Title: yfhG (Uncharacterized protein YfhG) in Escherichia coli

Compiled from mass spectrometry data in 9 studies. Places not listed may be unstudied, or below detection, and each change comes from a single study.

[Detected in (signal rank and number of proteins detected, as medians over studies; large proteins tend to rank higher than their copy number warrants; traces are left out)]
- cultured cells [rank 1200 of 2300 (4 studies, 820 to 1500)]
- biofilm [rank 1500 of 2500 (1 study)]

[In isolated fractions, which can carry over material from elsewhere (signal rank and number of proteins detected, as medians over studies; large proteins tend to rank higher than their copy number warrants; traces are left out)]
- cultured cells, membrane vesicles, gradient fraction 10 [rank 340 of 1100 (1 study)]
- cultured cells, membrane vesicles [rank 420 of 1500 (1 study)]
- cultured cells, membrane vesicles, gradient fraction 8 [rank 530 of 2000 (1 study)]

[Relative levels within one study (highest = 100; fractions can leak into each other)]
- fractions of cultured cells: membrane vesicles, gradient fraction 8 100, membrane vesicles 98, membrane vesicles, gradient fraction 10 86, membrane vesicles, gradient fraction 7 71, down to membrane vesicles, gradient fraction 3 5

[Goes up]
- hfq deletion vs wild type — Escherichia coli K-12 MG1655 cells grown in Gutnick minimal medium and nitrogen-starved for 24 h — 1.4× (n=3)

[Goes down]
- periplasmic hGH production (Hbp signal peptide) vs empty vector — Escherichia coli W3110 Δrha cells carrying a rhamnose-inducible expression vector, grown in LB — quantified only in empty vector (n=3)
- periplasmic hGH production (PhoA signal peptide) vs empty vector — Escherichia coli W3110 Δrha cells carrying a rhamnose-inducible expression vector, grown in LB — quantified only in empty vector (n=3)
- fur ryhB double deletion vs wild type, anaerobic growth — uropathogenic Escherichia coli CFT073 cells grown in MOPS glucose minimal medium — 1.5× (n=3)
- stationary phase (22 h) vs exponential phase (3 h) — Escherichia coli BLR(DE3) cells grown in Luria Bertani broth — 5.6× (n=5)

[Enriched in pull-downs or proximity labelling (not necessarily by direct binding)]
- DXPS-ABP 1 adduct pull-down vs biotin control — pull-downs from Escherichia coli MG1655 lysate with immobilized DXPS-ABP 1 adducts — 2.5× (n=3, technical repeats)